# Blood neutrophil proteome in leukocyte adhesion deficiency compared with healthy humans

Neutrophils were purified from the blood of children with leukocyte adhesion deficiency and from healthy donors. In the most common form, mutations in ITGB2 remove the beta-2 integrin chain (CD18), which pairs with alpha chains such as CD11b (ITGAM) and CD11c (ITGAX). Without it, neutrophils cannot adhere firmly to blood vessel walls and migrate into tissues. A rarer form is caused by a defect in fucosylation of selectin ligands (SLC35C1), and the patient group combines more than one genetic form.

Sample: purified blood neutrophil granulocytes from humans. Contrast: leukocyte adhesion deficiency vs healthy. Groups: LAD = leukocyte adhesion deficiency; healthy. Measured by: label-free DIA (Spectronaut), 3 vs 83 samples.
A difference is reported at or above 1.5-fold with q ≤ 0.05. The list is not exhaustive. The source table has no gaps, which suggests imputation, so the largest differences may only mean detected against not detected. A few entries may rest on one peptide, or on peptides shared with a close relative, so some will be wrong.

Of 4099 proteins tested, 47 were higher and 36 lower in “LAD” than in “healthy”.

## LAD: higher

| gene | accession | fold change | same direction in |
| --- | --- | --- | --- |
| FTH1 | P02794 | 12-fold | 3/3 |
| ALPL | P05186 | 7.2-fold | 3/3 |
| PSAT1 | Q9Y617 | 5.4-fold | 3/3 |
| UGCG | Q16739 | 3.6-fold | 3/3 |
| UPP1 | Q16831 | 3.6-fold | 3/3 |
| FTL | P02792 | 3.4-fold | 3/3 |
| HLA-E | P13747 | 3.1-fold | 3/3 |
| CD177 | Q8N6Q3 | 2.9-fold | 3/3 |
| CWC22 | Q9HCG8 | 2.9-fold | 3/3 |
| RECQL | P46063 | 2.8-fold | 3/3 |
| MARCKS | P29966 | 2.7-fold | 3/3 |
| ITM2B | Q9Y287 | 2.6-fold | 3/3 |
| PAPSS1 | O43252 | 2.6-fold | 3/3 |
| CTSD | P07339 | 2.3-fold | 3/3 |
| SCP2 | P22307 | 2.3-fold | 3/3 |
| FASN | P49327 | 2.2-fold | 3/3 |
| LNPEP | Q9UIQ6 | 2.2-fold | 3/3 |
| PSMB5 | P28074 | 2.1-fold | 3/3 |
| FKBP5 | Q13451 | 2.1-fold | 3/3 |
| AGPS | O00116 | 2-fold | 3/3 |
| NAMPT | P43490 | 2-fold | 3/3 |
| GLUL | P15104 | 2-fold | 3/3 |
| NIBAN1 | Q9BZQ8 | 2-fold | 3/3 |
| RNF13 | O43567 | 2-fold | 3/3 |
| CD55 | P08174 | 2-fold | 3/3 |
| STT3A | P46977 | 1.9-fold | 3/3 |
| CYTH4 | Q9UIA0 | 1.9-fold | 3/3 |
| CD48 | P09326 | 1.8-fold | 3/3 |
| WDFY3 | Q8IZQ1 | 1.8-fold | 3/3 |
| SOD2 | P04179 | 1.8-fold | 3/3 |
| IFITM2 | Q01629 | 1.8-fold | 3/3 |
| ADGRE2 | Q9UHX3 | 1.8-fold | 3/3 |
| FPR1 | P21462 | 1.7-fold | 3/3 |
| FCGR2A | P12318 | 1.7-fold | 3/3 |
| HSD17B4 | P51659 | 1.7-fold | 3/3 |
| CXCR2 | P25025 | 1.7-fold | 3/3 |
| LARS1 | Q9P2J5 | 1.7-fold | 3/3 |
| SORL1 | Q92673 | 1.6-fold | 3/3 |
| PCYT1A | P49585 | 1.6-fold | 3/3 |
| BCAP31 | P51572 | 1.6-fold | 3/3 |
| PLSCR1 | O15162 | 1.6-fold | 3/3 |
| MCEMP1 | Q8IX19 | 1.6-fold | 3/3 |
| PCDHGA10 | Q9Y5H3 | 1.6-fold | 3/3 |
| FCER1G | P30273 | 1.6-fold | 3/3 |
| ANPEP | P15144 | 1.6-fold | 3/3 |
| ACSL1 | P33121 | 1.5-fold | 3/3 |
| TTC1 | Q99614 | 1.5-fold | 3/3 |

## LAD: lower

| gene name | accession | fold change | same direction in |
| --- | --- | --- | --- |
| PHOSPHO1 | Q8TCT1 | 160-fold | 2/2 |
| CFD | P00746 | 150-fold | 3/3 |
| ITGB2 | P05107 | 120-fold | 3/3 |
| LGALS9B/LGALS9C | Q3B8N2 | 8.6-fold | 3/3 |
| IFIT3 | O14879 | 5.6-fold | 3/3 |
| MAFG | O15525 | 5.3-fold | 3/3 |
| AGK | Q53H12 | 4.4-fold | 3/3 |
| ITGAM | P11215 | 3.6-fold | 3/3 |
| MARCKSL1 | P49006 | 3.4-fold | 3/3 |
| FGL2 | Q14314 | 3.3-fold | 3/3 |
| FAAH | O00519 | 3.2-fold | 3/3 |
| BOD1L1 | Q8NFC6 | 3.1-fold | 3/3 |
| ITGAX | P20702 | 2.9-fold | 3/3 |
| HEBP1 | Q9NRV9 | 2.7-fold | 3/3 |
| HOOK3 | Q86VS8 | 2.5-fold | 3/3 |
| SBF1 | O95248 | 2.4-fold | 3/3 |
| ATXN3 | P54252 | 2.3-fold | 3/3 |
| FHIP1B | Q8N612 | 2.3-fold | 3/3 |
| RBP7 | Q96R05 | 2.2-fold | 3/3 |
| ITCH | Q96J02 | 2.1-fold | 3/3 |
| CHAMP1 | Q96JM3 | 2.1-fold | 3/3 |
| TRAFD1 | O14545 | 2-fold | 3/3 |
| MCCC1 | Q96RQ3 | 2-fold | 3/3 |
| GSTO2 | Q9H4Y5 | 2-fold | 3/3 |
| WASHC4 | Q2M389 | 1.9-fold | 3/3 |
| EIF2AK2 | P19525 | 1.8-fold | 3/3 |
| ALDH3B1 | P43353 | 1.8-fold | 3/3 |
| IAH1 | Q2TAA2 | 1.8-fold | 3/3 |
| ARPC1A | Q92747 | 1.8-fold | 3/3 |
| RPS6KA5 | O75582 | 1.8-fold | 3/3 |
| PLEC | Q15149 | 1.7-fold | 3/3 |
| UBA7 | P41226 | 1.6-fold | 3/3 |
| CORO1C | Q9ULV4 | 1.6-fold | 3/3 |
| ACO2 | Q99798 | 1.6-fold | 3/3 |
| PAXX | Q9BUH6 | 1.5-fold | 3/3 |
| ARHGDIB | P52566 | 1.5-fold | 3/3 |

Integrin beta-2 is strongly reduced, together with its partner chains integrin alpha-M and alpha-X, as expected when the beta-2 chain is missing. Ferritin heavy and light chains, alkaline phosphatase, CD177 and CD55 are higher. These are proteins that tend to change when neutrophils are activated or produced under stress, so the patients' infections and high neutrophil counts may contribute. Complement factor D and PHOSPHO1 are very strongly reduced, but they are also lower in other patient groups, so they may not be specific to this disease. The healthy samples include repeat samples taken from some donors at different times.